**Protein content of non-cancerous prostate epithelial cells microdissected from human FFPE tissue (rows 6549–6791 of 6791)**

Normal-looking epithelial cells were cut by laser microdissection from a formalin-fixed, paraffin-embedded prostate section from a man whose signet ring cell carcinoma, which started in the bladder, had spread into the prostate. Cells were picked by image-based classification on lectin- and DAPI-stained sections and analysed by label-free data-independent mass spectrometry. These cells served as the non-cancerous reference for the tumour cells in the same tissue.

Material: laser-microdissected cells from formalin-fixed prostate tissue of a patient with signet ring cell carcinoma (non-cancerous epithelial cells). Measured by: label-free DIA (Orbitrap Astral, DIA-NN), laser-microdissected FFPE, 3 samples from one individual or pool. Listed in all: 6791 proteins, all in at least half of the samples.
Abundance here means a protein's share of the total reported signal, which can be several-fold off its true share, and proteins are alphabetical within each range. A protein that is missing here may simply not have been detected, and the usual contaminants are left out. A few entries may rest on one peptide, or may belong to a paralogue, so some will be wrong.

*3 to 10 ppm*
symbol,name
AAGAB,Alpha- and gamma-adaptin-binding protein p34
ABCC8,ATP-binding cassette sub-family C member 8
ACTMAP,Actin maturation protease
ADAM15,Disintegrin and metalloproteinase domain-containing protein 15
AFAP1,Actin filament-associated protein 1
AGPAT2,1-acyl-sn-glycerol-3-phosphate acyltransferase beta
AKT3,RAC-gamma serine/threonine-protein kinase
ANGEL2,Protein angel homolog 2
ASAP1,"Arf-GAP with SH3 domain, ANK repeat and PH domain-containing protein 1"
ATAT1,Alpha-tubulin N-acetyltransferase 1
ATP8B2,Phospholipid-transporting ATPase ID
BRD3,Bromodomain-containing protein 3
BRPF1,Peregrin
CACNA2D2,Voltage-dependent calcium channel subunit alpha-2/delta-2
CACTIN,Splicing factor Cactin
CARNMT1,Carnosine N-methyltransferase
CCNL1,Cyclin-L1
CDK14/CDK16,Cyclin-dependent kinase 14
CELSR2,Cadherin EGF LAG seven-pass G-type receptor 2
CEP170,Centrosomal protein of 170 kDa
CFAP298,Cilia- and flagella-associated protein 298
CHN2,Beta-chimaerin
CHRM3,Muscarinic acetylcholine receptor M3
CIZ1,Cip1-interacting zinc finger protein
CLN6,Ceroid-lipofuscinosis neuronal protein 6
CRLF3,Cytokine receptor-like factor 3
CRY2,Cryptochrome-2
CTSG,Cathepsin G
CYP2S1,Cytochrome P450 2S1
DDX55,ATP-dependent RNA helicase DDX55
DFFB,DNA fragmentation factor subunit beta
DGCR8,Microprocessor complex subunit DGCR8
DGKQ,Diacylglycerol kinase theta
DHRSX,Polyprenol dehydrogenase
DUOX2,Dual oxidase 2
DUS2,tRNA-dihydrouridine(20) synthase [NAD(P)+]-like
DXO,Decapping and exoribonuclease protein
ERO1B,ERO1-like protein beta
ESRRB/ESRRA,Steroid hormone receptor ERR2
FER,Tyrosine-protein kinase Fer
FEZ2,Fasciculation and elongation protein zeta-2
FIG4,Polyphosphoinositide phosphatase
FKBPL,FK506-binding protein-like
GAB1,GRB2-associated-binding protein 1
GPAM,"Glycerol-3-phosphate acyltransferase 1, mitochondrial"
GPC1,Glypican-1
GTF2H1,General transcription factor IIH subunit 1
GTF2H4,General transcription factor IIH subunit 4
GUCY1B1,Guanylate cyclase soluble subunit beta-1
HAUS5,HAUS augmin-like complex subunit 5
IGHG3,Immunoglobulin heavy constant gamma 3
IGKV1-27/IGKV1-8/IGKV1-9,Immunoglobulin kappa variable 1-27
INPP5B,"Type II inositol 1,4,5-trisphosphate 5-phosphatase"
ITGAX,Integrin alpha-X
KANSL1,KAT8 regulatory NSL complex subunit 1
KCTD3,BTB/POZ domain-containing protein KCTD3
KCTD5,BTB/POZ domain-containing protein KCTD5
KLF16,Krueppel-like factor 16
LBH,Protein LBH
LPCAT4,Lysophospholipid acyltransferase LPCAT4
LRRC58,Leucine-rich repeat-containing protein 58
MAST3,Microtubule-associated serine/threonine-protein kinase 3
METTL5,rRNA N(6)-adenosine-methyltransferase METTL5
MMRN2,Multimerin-2
MRPL30,Large ribosomal subunit protein uL30m
MYO1F,Unconventional myosin-If
NABP2,SOSS complex subunit B1
NHEJ1,Non-homologous end-joining factor 1
NOL8,Nucleolar protein 8
NPNT,Nephronectin
NRP2,Neuropilin-2
NSMCE2,E3 SUMO-protein ligase NSE2
NUDT14,Uridine diphosphate glucose pyrophosphatase NUDT14
OTUD4,OTU domain-containing protein 4
PABPC5,Polyadenylate-binding protein 5
PANK3,Pantothenate kinase 3
PATZ1,"POZ-, AT hook-, and zinc finger-containing protein 1"
PDE8A,"High affinity cAMP-specific and IBMX-insensitive 3',5'-cyclic phosphodiesterase 8A"
PDRG1,p53 and DNA damage-regulated protein 1
PDZRN3,E3 ubiquitin-protein ligase PDZRN3
PEDS1,Plasmanylethanolamine desaturase 1
PHETA1,Sesquipedalian-1
PIK3C2B,Phosphatidylinositol 4-phosphate 3-kinase C2 domain-containing subunit beta
PIK3CA,"Phosphatidylinositol 4,5-bisphosphate 3-kinase catalytic subunit alpha isoform"
PIP4P1,"Type 1 phosphatidylinositol 4,5-bisphosphate 4-phosphatase"
PKD2,Polycystin-2
PLEKHH2,Pleckstrin homology domain-containing family H member 2
PLEKHH3,Pleckstrin homology domain-containing family H member 3
POP4,Ribonuclease P protein subunit p29
PRR15L,Proline-rich protein 15-like protein
PTPRE,Receptor-type tyrosine-protein phosphatase epsilon
RAB39A,Ras-related protein Rab-39A
RABGAP1L,Rab GTPase-activating protein 1-like
RCE1,CAAX prenyl protease 2
REEP4,Receptor expression-enhancing protein 4
RUSC1,AP-4 complex accessory subunit RUSC1
SCAI,Protein SCAI
SDCBP2,Syntenin-2
SERPINE2,Glia-derived nexin
SGK3,Serine/threonine-protein kinase Sgk3
SLC16A3,Monocarboxylate transporter 4
SLC35C2,Solute carrier family 35 member C2
SLC9A6,Sodium/hydrogen exchanger 6
SMN1,Survival motor neuron protein
SNTB1,Beta-1-syntrophin
SNX8,Sorting nexin-8
SP3,Transcription factor Sp3
STAT5A,Signal transducer and activator of transcription 5A
STEEP1,STING ER exit protein
SUZ12,Polycomb protein SUZ12
SYTL2,Synaptotagmin-like protein 2
TDRD3,Tudor domain-containing protein 3
TMEM53,Transmembrane protein 53
TNFSF10,Tumor necrosis factor ligand superfamily member 10
TOP3A,DNA topoisomerase 3-alpha
TPCN1,Two pore channel protein 1
TRIM47,E3 ubiquitin-protein ligase TRIM47
TRIP13,Pachytene checkpoint protein 2 homolog
TRUB2,"Pseudouridylate synthase TRUB2, mitochondrial"
TTC12,Tetratricopeptide repeat protein 12
TUBAL3,Tubulin alpha chain-like 3
TUFT1,Tuftelin
TYSND1,Peroxisomal leader peptide-processing protease
UBAP1,Ubiquitin-associated protein 1
ULK3,Serine/threonine-protein kinase ULK3
VGLL4,Transcription cofactor vestigial-like protein 4
WASH6P,WAS protein family homolog 6
YPEL5,Protein yippee-like 5
ZMYND11,Zinc finger MYND domain-containing protein 11
ZNF827,Zinc finger protein 827

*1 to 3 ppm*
symbol,protein name
ADA2,Adenosine deaminase 2
ADGRE5,Adhesion G protein-coupled receptor E5
AKTIP,AKT-interacting protein
APOL1,Apolipoprotein L1
ARMC5,Armadillo repeat-containing protein 5
ASXL2,Putative Polycomb group protein ASXL2
ATF2,Cyclic AMP-dependent transcription factor ATF-2
ATF7,Cyclic AMP-dependent transcription factor ATF-7
BCL2L14,Apoptosis facilitator Bcl-2-like protein 14
BMI1,Polycomb complex protein BMI-1
C19orf47,Uncharacterized protein C19orf47
C1orf174,UPF0688 protein C1orf174
C1R,Complement C1r subcomponent
C4BPA,C4b-binding protein alpha chain
CALB2,Calretinin
CCDC71L,Coiled-coil domain-containing protein 71L
CDR2,Cerebellar degeneration-related protein 2
CENPV,Centromere protein V
CLN3,Battenin
CPM,Carboxypeptidase M
CWC25,Pre-mRNA-splicing factor CWC25 homolog
DOLK,Dolichol kinase
DPAGT1,UDP-N-acetylglucosamine--dolichyl-phosphate N-acetylglucosaminephosphotransferase
EIF1AD,Probable RNA-binding protein EIF1AD
ELP4,Elongator complex protein 4
ENG,Endoglin
EPN3,Epsin-3
EXOG,"Nuclease EXOG, mitochondrial"
F3,Tissue factor
FAM89B,Leucine repeat adapter protein 25
FBXL4,F-box/LRR-repeat protein 4
FBXO2,F-box only protein 2
FOSL2,Fos-related antigen 2
GBP7,Guanylate-binding protein 7
GIMAP5,GTPase IMAP family member 5
GIMAP8,GTPase IMAP family member 8
GLMP,Glycosylated lysosomal membrane protein
GPC4,Glypican-4
GPN3,GPN-loop GTPase 3
GRK6,G protein-coupled receptor kinase 6
HAUS3,HAUS augmin-like complex subunit 3
HMBOX1,Homeobox-containing protein 1
HMCES,Abasic site processing protein HMCES
HRC,Sarcoplasmic reticulum histidine-rich calcium-binding protein
HSPA12A,Heat shock 70 kDa protein 12A
HSPBAP1,HSPB1-associated protein 1
HTRA1,Serine protease HTRA1
ING5,Inhibitor of growth protein 5
ITGAM,Integrin alpha-M
ITSN1,Intersectin-1
KDM2B,Lysine-specific demethylase 2B
LDB3,LIM domain-binding protein 3
LIN9,Protein lin-9 homolog
LRCH1,Leucine-rich repeat and calponin homology domain-containing protein 1
LYSMD1,LysM and putative peptidoglycan-binding domain-containing protein 1
MAP3K4,Mitogen-activated protein kinase kinase kinase 4
MCRS1,Microspherule protein 1
MED21,Mediator of RNA polymerase II transcription subunit 21
METTL15,12S rRNA N(4)-cytidine methyltransferase METTL15
MNDA,Myeloid cell nuclear differentiation antigen
MOSPD2,Motile sperm domain-containing protein 2
MSL2,E3 ubiquitin-protein ligase MSL2
MTO1,"5-taurinomethyluridine-[tRNA] synthase subunit MTO1, mitochondrial"
NAA20,N-alpha-acetyltransferase 20
NAA80,N-alpha-acetyltransferase 80
NACA4P,Putative nascent polypeptide-associated complex subunit alpha-like protein
NCKAP1L,Nck-associated protein 1-like
NDEL1,Nuclear distribution protein nudE-like 1
NOM1,Nucleolar MIF4G domain-containing protein 1
NSD2,Histone-lysine N-methyltransferase NSD2
ORC3,Origin recognition complex subunit 3
P2RY1,P2Y purinoceptor 1
PAXIP1,PAX-interacting protein 1
PBX1,Pre-B-cell leukemia transcription factor 1
PNPLA7,Patatin-like phospholipase domain-containing protein 7
POMT2,Protein O-mannosyl-transferase 2
PRKCA,Protein kinase C alpha type
PXK,PX domain-containing protein kinase-like protein
PYROXD2,Pyridine nucleotide-disulfide oxidoreductase domain-containing protein 2
RBSN,Rabenosyn-5
RFX5,DNA-binding protein RFX5
RMND5A,E3 ubiquitin-protein transferase RMND5A
RPP25,Ribonuclease P protein subunit p25
SARM1,NAD(+) hydrolase SARM1
SEC14L1,SEC14-like protein 1
SEPTIN5,Septin-5
SHANK2,SH3 and multiple ankyrin repeat domains protein 2
SLC26A6,Solute carrier family 26 member 6
SLC35A3,UDP-N-acetylglucosamine transporter
SLC36A1,Proton-coupled amino acid transporter 1
SLC41A3,Solute carrier family 41 member 3
SMC6,Structural maintenance of chromosomes protein 6
SPARC,SPARC
STAU2,Double-stranded RNA-binding protein Staufen homolog 2
TACC3,Transforming acidic coiled-coil-containing protein 3
TADA1,Transcriptional adapter 1
TAF13,Transcription initiation factor TFIID subunit 13
TASOR2,Protein TASOR 2
TCP11L1,T-complex protein 11-like protein 1
TDP1,Tyrosyl-DNA phosphodiesterase 1
TNKS,Poly [ADP-ribose] polymerase tankyrase-1
TRIM32,E3 ubiquitin-protein ligase TRIM32
UBE3B,Ubiquitin-protein ligase E3B
UQCC5,Ubiquinol-cytochrome c reductase complex assembly factor 5
UVSSA,UV-stimulated scaffold protein A
WHR1,Winged helix repair factor 1
ZCCHC4,rRNA N(6)-adenosine-methyltransferase ZCCHC4
ZFP36L2,mRNA decay activator protein ZFP36L2
ZNF131,Zinc finger protein 131
ZNF280D,Zinc finger protein 280D

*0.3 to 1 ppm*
gene,name
PDE5A,"cGMP-specific 3',5'-cyclic phosphodiesterase"
SDHAF2,"Succinate dehydrogenase assembly factor 2, mitochondrial"
SEMA3B,Semaphorin-3B